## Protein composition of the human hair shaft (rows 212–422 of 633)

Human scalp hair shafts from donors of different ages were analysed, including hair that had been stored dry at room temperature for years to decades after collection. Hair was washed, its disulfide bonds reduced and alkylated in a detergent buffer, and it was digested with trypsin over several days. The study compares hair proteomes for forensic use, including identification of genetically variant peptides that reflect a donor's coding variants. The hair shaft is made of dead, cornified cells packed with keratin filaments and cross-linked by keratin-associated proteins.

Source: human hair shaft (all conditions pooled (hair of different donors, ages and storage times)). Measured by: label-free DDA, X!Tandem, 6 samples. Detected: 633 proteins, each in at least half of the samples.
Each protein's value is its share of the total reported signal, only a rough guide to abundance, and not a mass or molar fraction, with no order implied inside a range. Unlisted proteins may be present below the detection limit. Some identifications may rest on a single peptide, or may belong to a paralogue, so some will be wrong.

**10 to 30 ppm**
ARL8B, ADP-ribosylation factor-like protein 8B
BAHD1, Bromo adjacent homology domain-containing 1 protein
CALML5, Calmodulin-like protein 5
ECHDC1, Ethylmalonyl-CoA decarboxylase
EEF1G, Elongation factor 1-gamma
ENSP00000364984
ENSP00000403057
ENSP00000446489, ATP5B:p , ATP synthase, H+ transporting, mitochondrial F1 complex, beta polypeptide
GK3, Glycerol kinase 3
MIF, Macrophage migration inhibitory factor
PRDX2, Peroxiredoxin-2
RAB1A, Ras-related protein Rab-1A
RPS2, Small ribosomal subunit protein uS5
SERPINB13, Serpin B13
VDAC1, Non-selective voltage-gated ion channel VDAC1
ZC3H13, Zinc finger CCCH domain-containing protein 13

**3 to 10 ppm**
ACAA1, 3-ketoacyl-CoA thiolase, peroxisomal
ACADVL, Very long-chain specific acyl-CoA dehydrogenase, mitochondrial
ACOX1, Peroxisomal acyl-coenzyme A oxidase 1
AHNAK, Neuroblast differentiation-associated protein AHNAK
APOD, Apolipoprotein D
ARAF, Serine/threonine-protein kinase A-Raf
ARF1, ADP-ribosylation factor 1
ARF4, ADP-ribosylation factor 4
ATG9B, Autophagy-related protein 9B
BRD4, Bromodomain-containing protein 4
C1QBP, Complement component 1 Q subcomponent-binding protein, mitochondrial
CARS1, Cysteine--tRNA ligase, cytoplasmic
CFL1, Cofilin-1
CKMT1A, Creatine kinase U-type, mitochondrial
CLTC, Clathrin heavy chain 1
COMT, Catechol O-methyltransferase
CRYAB, Alpha-crystallin B chain
CS, Citrate synthase, mitochondrial
CSNK1A1, Casein kinase I isoform alpha
CSTB, Cystatin-B
DNAH7, Dynein axonemal heavy chain 7
DOP1A, Protein DOP1A
DSC3, Desmocollin-3
DYNLL1, Dynein light chain 1, cytoplasmic
DZIP1L, Cilium assembly protein DZIP1L
EIF5A2, Eukaryotic translation initiation factor 5A-2
EMP2, Epithelial membrane protein 2
ENGASE, Cytosolic endo-beta-N-acetylglucosaminidase
ENSP00000256216, HSD17B4:p , hydroxysteroid (17-beta) dehydrogenase 4
ENSP00000319126
ENSP00000336927, ALDOA:p , aldolase A, fructose-bisphosphate
ENSP00000339095, RPS7:p , ribosomal protein S7
ENSP00000344166, TMEM189-UBE2V1:p , TMEM189-UBE2V1 readthrough [ Source: HGNC 33521 ]
ENSP00000358417, PHGDH:p , phosphoglycerate dehydrogenase
ENSP00000359098, COX7A2:p , cytochrome c oxidase subunit VIIa polypeptide 2 (liver)
ENSP00000362484
ENSP00000365347, DDX39B:p , DEAD (Asp-Glu-Ala-Asp) box polypeptide 39B
ENSP00000371662
ENSP00000376889, NME2:p , NME/NM23 nucleoside diphosphate kinase 2
ENSP00000379731, RPL7:p , ribosomal protein L7
ENSP00000427737
ENSP00000433790
ENSP00000440698
ENSP00000465763, RPL22:p , ribosomal protein L22
ENSP00000470101
ENSP00000475027, RPS10-NUDT3 readthrough
ENSP00000482310, no protein information available
ENSP00000484222, no protein information available
ENSP00000486476, no protein information available
ENSP00000487288, no protein information available
ENSP00000490579, no protein information available
EXOSC3, Exosome complex component RRP40
FBP1, Fructose-1,6-bisphosphatase 1
G6PD, Glucose-6-phosphate 1-dehydrogenase
GARS1, Glycine--tRNA ligase
GDI2, Rab GDP dissociation inhibitor beta
GDPD3, Lysophospholipase D GDPD3
GGCT, Gamma-glutamylcyclotransferase
GGH, Gamma-glutamyl hydrolase
GJA1, Gap junction alpha-1 protein
GOT2, Aspartate aminotransferase, mitochondrial
GSDMA, Gasdermin-A
GSTP1, Glutathione S-transferase P
GTPBP4, GTP-binding protein 4
H1-0, Histone H1.0
HADHA, Trifunctional enzyme subunit alpha, mitochondrial
HNRNPA1, Heterogeneous nuclear ribonucleoprotein A1
HNRNPA2B1, Heterogeneous nuclear ribonucleoproteins A2/B1
HNRNPCL1, Heterogeneous nuclear ribonucleoprotein C-like 1
HNRNPH1, Heterogeneous nuclear ribonucleoprotein H
HSD17B10, 3-hydroxyacyl-CoA dehydrogenase type-2
HSP90AB1, Heat shock protein HSP 90-beta
HSPD1, 60 kDa heat shock protein, mitochondrial
HSPE1, 10 kDa heat shock protein, mitochondrial
ICAM4, Intercellular adhesion molecule 4
IL1F10, Interleukin-1 family member 10
KCNK3, Potassium channel subfamily K member 3
KRT73, Keratin, type II cytoskeletal 73
KRTAP10-2, Keratin-associated protein 10-2
KRTAP5-5, Keratin-associated protein 5-5
LGALS1, Galectin-1
MAN2A1, Alpha-mannosidase 2
MARK3, MAP/microtubule affinity-regulating kinase 3
MT-CO2, Cytochrome c oxidase subunit 2
PGAM1, Phosphoglycerate mutase 1
PGK1, Phosphoglycerate kinase 1
PHB2, Prohibitin-2
PLAA, Phospholipase A-2-activating protein
PLEC, Plectin
PLP2, Proteolipid protein 2
PMEL, Melanocyte protein PMEL
PPL, Periplakin
PRDX1, Peroxiredoxin-1
PROCR, Endothelial protein C receptor
PSAP, Prosaposin
PSD, PH and SEC7 domain-containing protein 1
PTPN12, Tyrosine-protein phosphatase non-receptor type 12
RAB10, Ras-related protein Rab-10
RACK1, Small ribosomal subunit protein RACK1
RAN, GTP-binding nuclear protein Ran
RNF19B, E3 ubiquitin-protein ligase RNF19B
RNF2, E3 ubiquitin-protein ligase RING2
RPL15, Large ribosomal subunit protein eL15
RPL30, Large ribosomal subunit protein eL30
RPL6, Large ribosomal subunit protein eL6
RPLP0, Large ribosomal subunit protein uL10
RPLP2, Large ribosomal subunit protein P2
RPS15A, Small ribosomal subunit protein uS8
RPS20, Small ribosomal subunit protein uS10
RPS3, Small ribosomal subunit protein uS3
RPS4X, Small ribosomal subunit protein eS4, X isoform
RPS6, Small ribosomal subunit protein eS6
RPS8, Small ribosomal subunit protein eS8
RPS9, Small ribosomal subunit protein uS4
RPSA, Small ribosomal subunit protein uS2
RTN4, Reticulon-4
S100A10, Protein S100-A10
S100A14, Protein S100-A14
S100A6, Protein S100-A6
SDR16C5, Epidermal retinol dehydrogenase 2
SEC24A, Protein transport protein Sec24A
SERINC2, Serine incorporator 2
SGK1, Serine/threonine-protein kinase Sgk1
SVOPL, Putative transporter SVOPL
SYPL1, Synaptophysin-like protein 1
TAGLN2, Transgelin-2
TARS1, Threonine--tRNA ligase 1, cytoplasmic
TBC1D12, TBC1 domain family member 12
TRBV13, T cell receptor beta variable 13
TRRAP, Transformation/transcription domain-associated protein
TUT4, Terminal uridylyltransferase 4
USP17L24, Ubiquitin carboxyl-terminal hydrolase 17-like protein 24
USP2, Ubiquitin carboxyl-terminal hydrolase 2
VCP, Transitional endoplasmic reticulum ATPase
XPO5, Exportin-5
ZDHHC18, Palmitoyltransferase ZDHHC18

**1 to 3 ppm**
AEBP1, Adipocyte enhancer-binding protein 1
ARF6, ADP-ribosylation factor 6
ASPRV1, Retroviral-like aspartic protease 1
ASS1, Argininosuccinate synthase
CLIC3, Chloride intracellular channel protein 3
CLTCL1, Clathrin heavy chain 2
COL4A4, Collagen alpha-4(IV) chain
CRAT, Carnitine O-acetyltransferase
CRIP2, Cysteine-rich protein 2
CTSB, Cathepsin B
DNAAF11, Dynein axonemal assembly factor 11
DYNC1H1, Cytoplasmic dynein 1 heavy chain 1
EFHD1, EF-hand domain-containing protein D1
EIF4G2, Eukaryotic translation initiation factor 4 gamma 2
ENDOU, Uridylate-specific endoribonuclease
ENSP00000232125, FAM162A:p , family with sequence similarity 162, member A
ENSP00000261722, AP3B2:p , adaptor-related protein complex 3, beta 2 subunit [ Source: HGNC 567 ]
ENSP00000322361
ENSP00000358106, PREP:p , prolyl endopeptidase [ Source: HGNC 9358 ]
ENSP00000358300
ENSP00000381415
ENSP00000405573, GPI:p , glucose-6-phosphate isomerase
ENSP00000428346
ENSP00000436261
ENSP00000448039, NACA:p , nascent polypeptide-associated complex alpha subunit
ENSP00000455736, PKM:p , pyruvate kinase, muscle
ENSP00000466514, no protein information available
ENSP00000467663
ENSP00000489976, no protein information available
FAM83H, Protein FAM83H
GBP4, Guanylate-binding protein 4
HNRNPA3, Heterogeneous nuclear ribonucleoprotein A3
IDH3A, Isocitrate dehydrogenase [NAD] subunit alpha, mitochondrial
KATNAL2, Katanin p60 ATPase-containing subunit A-like 2
LAMP2, Lysosome-associated membrane glycoprotein 2
MED22, Mediator of RNA polymerase II transcription subunit 22
NPC1, NPC intracellular cholesterol transporter 1
NRK, Nik-related protein kinase
P4HB, Protein disulfide-isomerase
PCBP1, Poly(rC)-binding protein 1
PEBP1, Phosphatidylethanolamine-binding protein 1
PERP, p53 apoptosis effector related to PMP-22
PFN1, Profilin-1
PPIB, Peptidyl-prolyl cis-trans isomerase B
PPP1CB, Serine/threonine-protein phosphatase PP1-beta catalytic subunit
PPP1R9A, Neurabin-1
RAB11A, Ras-related protein Rab-11A
RAB14, Ras-related protein Rab-14
RAB5A, Ras-related protein Rab-5A
RNH1, Ribonuclease inhibitor
RPL18, Large ribosomal subunit protein eL18
RPL18A, Large ribosomal subunit protein eL20
RPL26L1, Ribosomal protein uL24-like
RPL31, Large ribosomal subunit protein eL31
RPLP1, Large ribosomal subunit protein P1
RPS25, Small ribosomal subunit protein eS25
S100A11, Protein S100-A11
S1PR5, Sphingosine 1-phosphate receptor 5
SSBP1, Single-stranded DNA-binding protein, mitochondrial